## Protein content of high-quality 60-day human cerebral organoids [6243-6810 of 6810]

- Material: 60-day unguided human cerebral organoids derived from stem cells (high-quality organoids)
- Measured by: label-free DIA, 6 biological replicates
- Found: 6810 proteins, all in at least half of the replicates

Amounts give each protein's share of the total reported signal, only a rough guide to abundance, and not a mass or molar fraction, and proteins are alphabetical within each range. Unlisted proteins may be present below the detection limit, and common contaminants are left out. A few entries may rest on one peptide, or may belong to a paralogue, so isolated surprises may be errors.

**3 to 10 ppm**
- ABCA2 [Q9BZC7]
- ABCB10 [Q9NRK6]
- ACOX2 [Q99424]
- ACP3 [P15309]
- ADCK5 [Q3MIX3]
- ADCY6 [O43306]
- AEBP2 [Q6ZN18]
- AFAP1L2 [Q8N4X5]
- AK5 [Q9Y6K8]
- AKAP17A [Q02040]
- AMOTL2 [Q9Y2J4]
- ANGEL2 [Q5VTE6]
- AP3S1 [Q92572]
- AP5B1 [Q2VPB7]
- ARHGAP6 [O43182]
- ARHGEF6 [Q15052]
- ARRB1 [P49407]
- ARSL [P51690]
- ATP13A3 [Q9H7F0]
- B3GALNT2 [Q8NCR0]
- B4GALT1 [P15291]
- BAIAP2L1 [Q9UHR4]
- BAP1 [Q92560]
- BCL11A [Q9H165]
- BGN [P21810]
- BHMT [Q93088]
- BLOC1S5 [Q8TDH9]
- BLTP1 [Q2LD37]
- BLTP2 [Q14667]
- BNIP3L [O60238]
- BST2 [Q10589]
- BTBD10 [Q9BSF8]
- BTBD2 [Q9BX70]
- C2CD2 [Q9Y426]
- C5orf22 [Q49AR2]
- CA3 [P07451]
- CALCOCO1 [Q9P1Z2]
- CAPG [P40121]
- CAPN6 [Q9Y6Q1]
- CASP7 [P55210]
- CAT [P04040]
- CCDC177 [Q9NQR7]
- CCDC184 [Q52MB2]
- CCNT1 [O60563]
- CDC37L1 [Q7L3B6]
- CDH1 [P12830]
- CDH3 [P22223]
- CDH7 [Q9ULB5]
- CDK18 [Q07002]
- CENPL [Q8N0S6]
- CEP128 [Q6ZU80]
- CEP170B [Q9Y4F5]
- CGN [Q9P2M7]
- CGRRF1 [Q99675]
- CHFR [Q96EP1]
- CHPF2 [Q9P2E5]
- CIB1 [Q99828]
- CLCN5 [P51795]
- CLN3 [Q13286]
- CNTN5 [O94779]
- COBLL1 [Q53SF7]
- COL4A1 [P02462]
- COL4A2 [P08572]
- COL5A2 [P05997]
- COL9A1 [P20849]
- CORO2A [Q92828]
- CPEB4 [Q17RY0]
- CPTP [Q5TA50]
- CRYAA [P02489]
- CRYM [Q14894]
- CTSV [O60911]
- CTU2 [Q2VPK5]
- CUBN [O60494]
- CYP20A1 [Q6UW02]
- CYP2S1 [Q96SQ9]
- DAB2 [P98082]
- DCAF10 [Q5QP82]
- DCN [P07585]
- DDC [P20711]
- DDR2 [Q16832]
- DENND11 [A4D1U4]
- DEPTOR [Q8TB45]
- DIS3L [Q8TF46]
- DMRT3 [Q9NQL9]
- DNAJC30 [Q96LL9]
- DPYD [Q12882]
- DSCC1 [Q9BVC3]
- DTNBP1 [Q96EV8]
- DUS1L [Q6P1R4]
- DVL3 [Q92997]
- DZIP3 [Q86Y13]
- ECT2 [Q9H8V3]
- EGFLAM [Q63HQ2]
- ELN [P15502]
- EMILIN3 [Q9NT22]
- EPCAM [P16422]
- EPG5 [Q9HCE0]
- ERCC6L [Q2NKX8]
- ERMN [Q8TAM6]
- ESRP1 [Q6NXG1]
- ETNK1 [Q9HBU6]
- FAM110B [Q8TC76]
- FAM199X [Q6PEV8]
- FBLL1 [A6NHQ2]
- FBLN2 [P98095]
- FBXW11 [Q9UKB1]
- FBXW2 [Q9UKT8]
- FCHSD2 [O94868]
- FGD1 [P98174]
- FGGY [Q96C11]
- FHOD3 [Q2V2M9]
- FLVCR1 [Q9Y5Y0]
- FMNL3 [Q8IVF7]
- FNDC3B [Q53EP0]
- FOXRED2 [Q8IWF2]
- FRA10AC1 [Q70Z53]
- FYCO1 [Q9BQS8]
- FZD3 [Q9NPG1]
- GAB2 [Q9UQC2]
- GABPB1 [Q06547]
- GABRB3 [P28472]
- GAL3ST3 [Q96A11]
- GAREM1 [Q9H706]
- GATB [O75879]
- GCC1 [Q96CN9]
- GFPT2 [O94808]
- GLI3 [P10071]
- GMIP [Q9P107]
- GPR143 [P51810]
- GRAMD2B [Q96HH9]
- GRIK2 [Q13002]
- GSDMD [P57764]
- GSTT2 [P0CG29]
- GTF2H1 [P32780]
- GUCY1A2 [P33402]
- HAUS3 [Q68CZ6]
- HDAC5 [Q9UQL6]
- HECW1 [Q76N89]
- HRC [P23327]
- HSPA12B [Q96MM6]
- HYAL2 [Q12891]
- IFI16 [Q16666]
- IGSF8 [Q969P0]
- IL6ST [P40189]
- ILDR2 [Q71H61]
- ILRUN [Q9H6K1]
- INAFM2 [P0DMQ5]
- INCENP [Q9NQS7]
- INO80B [Q9C086]
- INSR [P06213]
- INTS2 [Q9H0H0]
- ISCU [Q9H1K1]
- ISG20L2 [Q9H9L3]
- ITGA1 [P56199]
- ITPR1 [Q14643]
- ITPR2 [Q14571]
- ITPRID2 [P28290]
- JMJD1C [Q15652]
- JUN [P05412]
- KANK1 [Q14678]
- KCND2 [Q9NZV8]
- KCNJ13 [O60928]
- KIAA1143 [Q96AT1]
- KLHL11 [Q9NVR0]
- KLHL26 [Q53HC5]
- KLHL29 [Q96CT2]
- KMT2C [Q8NEZ4]
- KXD1 [Q9BQD3]
- LARP6 [Q9BRS8]
- LCORL [Q8N3X6]
- LGALS8 [O00214]
- LIMCH1 [Q9UPQ0]
- LIN52 [Q52LA3]
- LLGL2 [Q6P1M3]
- LPIN1 [Q14693]
- LRCH3 [Q96II8]
- LRCH4 [O75427]
- LRIF1 [Q5T3J3]
- LYN [P07948]
- LYZ [P61626]
- LZTS2 [Q9BRK4]
- MACROD1 [Q9BQ69]
- MALSU1 [Q96EH3]
- MANBAL [Q9NQG1]
- MAP3K4 [Q9Y6R4]
- MBD2 [Q9UBB5]
- MED13 [Q9UHV7]
- MED26 [O95402]
- MED29 [Q9NX70]
- MED31 [Q9Y3C7]
- MEGF10 [Q96KG7]
- MEP1A [Q16819]
- MEPCE [Q7L2J0]
- METAP1D [Q6UB28]
- MFGE8 [Q08431]
- MGAT1 [P26572]
- MICU1 [Q9BPX6]
- MIDEAS [Q6PJG2]
- MIGA1 [Q8NAN2]
- MIIP [Q5JXC2]
- MINK1 [Q8N4C8]
- MLF1 [P58340]
- MLLT3 [P42568]
- MOCS2 [O96007]
- MORC3 [Q14149]
- MRPL42 [Q9Y6G3]
- MSRB3 [Q8IXL7]
- MT-CO3 [P00414]
- MTMR7 [Q9Y216]
- MTMR8 [Q96EF0]
- MVB12A [Q96EY5]
- MVP [Q14764]
- MXRA5 [Q9NR99]
- MYL9 [P24844]
- MYO5B [Q9ULV0]
- NAALAD2 [Q9Y3Q0]
- NCAN [O14594]
- NCOA1 [Q15788]
- NDNF [Q8TB73]
- NECAB1 [Q8N987]
- NFRKB [Q6P4R8]
- NGFR [P08138]
- NKIRAS1 [Q9NYS0]
- NMRAL1 [Q9HBL8]
- NOA1 [Q8NC60]
- NR2E1 [Q9Y466]
- NSRP1 [Q9H0G5]
- NUDT6 [P53370]
- OLFML3 [Q9NRN5]
- OSBP2 [Q969R2]
- OSBPL10 [Q9BXB5]
- OSTF1 [Q92882]
- OTUD7B [Q6GQQ9]
- P2RX3 [P56373]
- PACSIN3 [Q9UKS6]
- PALM3 [A6NDB9]
- PARP14 [Q460N5]
- PCDH10 [Q9P2E7]
- PDZD11 [Q5EBL8]
- PECR [Q9BY49]
- PHAF1 [Q9BSU1]
- PHC1 [P78364]
- PHF5A [Q7RTV0]
- PHKA1 [P46020]
- PHLDB2 [Q86SQ0]
- PIBF1 [Q8WXW3]
- PKP2 [Q99959]
- PLCB2 [Q00722]
- PLCD3 [Q8N3E9]
- PLCG2 [P16885]
- PLEKHG3 [A1L390]
- PLEKHG5 [O94827]
- PLEKHO1 [Q53GL0]
- PMEL [P40967]
- PMS2CL [Q68D20]
- PNMA8B [Q9ULN7]
- POLR1A [O95602]
- POLRMT [O00411]
- POU4F2 [Q12837]
- PPP1R12B [O60237]
- PPP1R14C [Q8TAE6]
- PPP1R3D [O95685]
- PRAMEF12 [O95522]
- PRKCD [Q05655]
- PRKCQ [Q04759]
- PRMT7 [Q9NVM4]
- PSMC3IP [Q9P2W1]
- PTER [Q96BW5]
- PTK2B [Q14289]
- RAB11FIP5 [Q9BXF6]
- RAB33B [Q9H082]
- RAD23A [P54725]
- RAD51 [Q06609]
- RADIL [Q96JH8]
- RCAN1 [P53805]
- REXO4 [Q9GZR2]
- RFK [Q969G6]
- RFX1 [P22670]
- RFXAP [O00287]
- RGPD5 [Q99666]
- RGS10 [O43665]
- RGS3 [P49796]
- RHOU [Q7L0Q8]
- RIMKLB [Q9ULI2]
- RIOK3 [O14730]
- RNF115 [Q9Y4L5]
- RNF216 [Q9NWF9]
- RNF220 [Q5VTB9]
- RNF34 [Q969K3]
- ROR1 [Q01973]
- RPF1 [Q9H9Y2]
- RPP25 [Q9BUL9]
- RPS4Y1 [P22090]
- RSPH1 [Q8WYR4]
- RTTN [Q86VV8]
- RYBP [Q8N488]
- S100A10 [P60903]
- S100A11 [P31949]
- SALL4 [Q9UJQ4]
- SCO2 [O43819]
- SCUBE2 [Q9NQ36]
- SDCCAG8 [Q86SQ7]
- SECISBP2L [Q93073]
- SEMA3A [Q14563]
- SEMA3C [Q99985]
- SEMA6D [Q8NFY4]
- SEPHS2 [Q99611]
- SESN1 [Q9Y6P5]
- SETX [Q7Z333]
- SGCB [Q16585]
- SH3PXD2A [Q5TCZ1]
- SHOX [O15266]
- SIKE1 [Q9BRV8]
- SKA3 [Q8IX90]
- SLC12A4 [Q9UP95]
- SLC17A6 [Q9P2U8]
- SLC17A8 [Q8NDX2]
- SLC26A11 [Q86WA9]
- SLC2A13 [Q96QE2]
- SLC35A4 [L0R6Q1]
- SLC35D2 [Q76EJ3]
- SLC35F2 [Q8IXU6]
- SLC39A9 [Q9NUM3]
- SLC46A1 [Q96NT5]
- SLC8A1 [P32418]
- SNAP47 [Q5SQN1]
- SNX21 [Q969T3]
- SNX33 [Q8WV41]
- SPAG5 [Q96R06]
- SPATA18 [Q8TC71]
- SPON1 [Q9HCB6]
- STK16 [O75716]
- STOM [P27105]
- STX17 [P56962]
- SULT4A1 [Q9BR01]
- SYN3 [O14994]
- SYNGAP1 [Q96PV0]
- SYNM [O15061]
- TANC2 [Q9HCD6]
- TAOK3 [Q9H2K8]
- TASOR2 [Q5VWN6]
- TBC1D19 [Q8N5T2]
- TFB1M [Q8WVM0]
- TFDP1 [Q14186]
- TFE3 [P19532]
- TGM2 [P21980]
- TMEFF1 [Q8IYR6]
- TMEM120B [A0PK00]
- TMEM256 [Q8N2U0]
- TMTC4 [Q5T4D3]
- TNRC6C [Q9HCJ0]
- TOP3A [Q13472]
- TPCN1 [Q9ULQ1]
- TRIM11 [Q96F44]
- TRIM65 [Q6PJ69]
- TRIM9 [Q9C026]
- TRIP6 [Q15654]
- TRMT13 [Q9NUP7]
- TRUB1 [Q8WWH5]
- TSPYL4 [Q9UJ04]
- TSR3 [Q9UJK0]
- TTC14 [Q96N46]
- TXNDC16 [Q9P2K2]
- UAP1L1 [Q3KQV9]
- UBA7 [P41226]
- UBXN8 [O00124]
- UGT8 [Q16880]
- USP6NL [Q92738]
- UTP18 [Q9Y5J1]
- UTP23 [Q9BRU9]
- VAMP4 [O75379]
- VARS2 [Q5ST30]
- VCAM1 [P19320]
- VGF [O15240]
- VIL1 [P09327]
- VIT [Q6UXI7]
- WDR59 [Q6PJI9]
- WDR62 [O43379]
- WDR89 [Q96FK6]
- XKR4 [Q5GH76]
- YBX2 [Q9Y2T7]
- YIPF6 [Q96EC8]
- ZBTB21 [Q9ULJ3]
- ZBTB34 [Q8NCN2]
- ZCCHC9 [Q8N567]
- ZFP62 [Q8NB50]
- ZHX1 [Q9UKY1]
- ZKSCAN8 [Q15776]
- ZNF217 [O75362]
- ZNF330 [Q9Y3S2]
- ZNF362 [Q5T0B9]
- ZNF580 [Q9UK33]
- ZNF592 [Q92610]
- ZNF646 [O15015]
- ZNF660 [Q6AZW8]
- ZNF771 [Q7L3S4]
- ZNF8 [P17098]

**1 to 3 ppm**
- ABHD14A [Q9BUJ0]
- ADAMTS9 [Q9P2N4]
- ADCY9 [O60503]
- ADGRV1 [Q8WXG9]
- AKAP5 [P24588]
- ALX4 [Q9H161]
- AMBRA1 [Q9C0C7]
- ANKRD13D [Q6ZTN6]
- ANPEP [P15144]
- APBA1 [Q02410]
- APOBEC3F [Q8IUX4]
- ASPM [Q8IZT6]
- ATAD5 [Q96QE3]
- B9D2 [Q9BPU9]
- BACH1 [O14867]
- BAZ2B [Q9UIF8]
- BOLA3 [Q53S33]
- BSX [Q3C1V8]
- C1QTNF5 [Q9BXJ0]
- C2orf72 [A6NCS6]
- CASKIN2 [Q8WXE0]
- CCDC186 [Q7Z3E2]
- CDC42BPG [Q6DT37]
- CDK5RAP2 [Q96SN8]
- CDON [Q4KMG0]
- CDR2 [Q01850]
- CEP68 [Q76N32]
- CES1 [P23141]
- CHCHD4 [Q8N4Q1]
- CNBP [P62633]
- COL15A1 [P39059]
- CPA4 [Q9UI42]
- CPQ [Q9Y646]
- CXXC5 [Q7LFL8]
- DDB2 [Q92466]
- DNAJB4 [Q9UDY4]
- DPPA4 [Q7L190]
- EEF2K [O00418]
- EHD2 [Q9NZN4]
- ENTPD3 [O75355]
- EOGT [Q5NDL2]
- FAM151A [Q8WW52]
- FAM219B [Q5XKK7]
- FASTKD1 [Q53R41]
- FCGRT [P55899]
- FERRY3 [Q9NQ89]
- FPGS [Q05932]
- FSAF1 [Q8NDD1]
- GAS7 [O60861]
- GLI2 [P10070]
- GMEB2 [Q9UKD1]
- GNA14 [O95837]
- GRK6 [P43250]
- GSTA1 [P08263]
- HACE1 [Q8IYU2]
- HAL [P42357]
- HDAC7 [Q8WUI4]
- HECW2 [Q9P2P5]
- HOOK2 [Q96ED9]
- HVCN1 [Q96D96]
- IGFBP3 [P17936]
- IGSF9 [Q9P2J2]
- INTS15 [Q96N11]
- JAKMIP2 [Q96AA8]
- JCAD [Q9P266]
- KANK4 [Q5T7N3]
- KCTD8 [Q6ZWB6]
- KDR [P35968]
- KEAP1 [Q14145]
- LCP1 [P13796]
- LRP4 [O75096]
- LRRC17 [Q8N6Y2]
- LZTR1 [Q8N653]
- MACROD2 [A1Z1Q3]
- MAP7D2 [Q96T17]
- MATN2 [O00339]
- MBNL1 [Q9NR56]
- MBTPS1 [Q14703]
- MDM4 [O15151]
- MRTFA [Q969V6]
- MYRF [Q9Y2G1]
- NAF1 [Q96HR8]
- NAT1 [P18440]
- NAV2 [Q8IVL1]
- NCOA6 [Q14686]
- NUMBL [Q9Y6R0]
- PADI2 [Q9Y2J8]
- PCDHGA11 [Q9Y5H2]
- PCNT [O95613]
- PKIB [Q9C010]
- PKP1 [Q13835]
- PLAT [P00750]
- PLPP1 [O14494]
- PLXND1 [Q9Y4D7]
- POF1B [Q8WVV4]
- PRTG [Q2VWP7]
- R3HCC1L [Q7Z5L2]
- RAB3IL1 [Q8TBN0]
- RAD1 [O60671]
- RAD18 [Q9NS91]
- RCBTB1 [Q8NDN9]
- REEP2 [Q9BRK0]
- RPL22L1 [Q6P5R6]
- RTL1 [A6NKG5]
- S100A14 [Q9HCY8]
- S100A16 [Q96FQ6]
- SEMA4D [Q92854]
- SH3D19 [Q5HYK7]
- SLC4A10 [Q6U841]
- SNTA1 [Q13424]
- SOCS2 [O14508]
- SOS2 [Q07890]
- SRRD [Q9UH36]
- STARD4 [Q96DR4]
- STAT6 [P42226]
- STBD1 [O95210]
- SUGCT [Q9HAC7]
- SYK [P43405]
- SYNE3 [Q6ZMZ3]
- TAF6L [Q9Y6J9]
- TBC1D2B [Q9UPU7]
- TBX2 [Q13207]
- TGFB2 [P61812]
- TGFBI [Q15582]
- THAP4 [Q8WY91]
- TLNRD1 [Q9H1K6]
- TMEM169 [Q96HH4]
- TMEM181 [Q9P2C4]
- TNS1 [Q9HBL0]
- TSHZ3 [Q63HK5]
- TTBK1 [Q5TCY1]
- TTF2 [Q9UNY4]
- UNK [Q9C0B0]
- USP9Y [O00507]
- VAMP8 [Q9BV40]
- ZBTB17 [Q13105]
- ZBTB40 [Q9NUA8]
- ZDBF2 [Q9HCK1]
- ZFP37 [Q9Y6Q3]
- ZFP90 [Q8TF47]
- ZNF121 [P58317]
- ZNF195 [O14628]
- ZNF286A [Q9HBT8]
- ZNF668 [Q96K58]
- ZNF770 [Q6IQ21]
- ZNRF2 [Q8NHG8]
- ZSCAN20 [P17040]

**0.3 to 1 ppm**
- ANO8 [Q9HCE9]
- C1QTNF6 [Q9BXI9]
- CDC7 [O00311]
- CDCA2 [Q69YH5]
- CEP85 [Q6P2H3]
- DMKN [Q6E0U4]
- EFCC1 [Q9HA90]
- EPC1 [Q9H2F5]
- FBXO11 [Q86XK2]
- GRB7 [Q14451]
- HMCN1 [Q96RW7]
- MAT1A [Q00266]
- MOB3A [Q96BX8]
- OXLD1 [Q5BKU9]
- RRN3 [Q9NYV6]
- SEMA6B [Q9H3T3]
- SLC22A17 [Q8WUG5]
- SOX8 [P57073]
- TIMM29 [Q9BSF4]
- TMEM119 [Q4V9L6]
- UXS1 [Q8NBZ7]
- ZBTB12 [Q9Y330]

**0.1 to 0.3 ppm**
- SIRPA [P78324]
- SMPDL3A [Q92484]